**coa-5 (Cytochrome c oxidase assembly factor 5), Caenorhabditis elegans**

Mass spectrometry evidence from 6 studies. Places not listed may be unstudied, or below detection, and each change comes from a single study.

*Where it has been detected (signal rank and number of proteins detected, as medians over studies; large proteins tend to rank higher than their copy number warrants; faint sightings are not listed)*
whole organism | rank 2300 of 4500 (3 studies, 1900 to 3100)
whole animal | rank 2800 of 4700 (2 studies, 2700 to 2800)
young adult | rank 3100 of 4900 (1 study)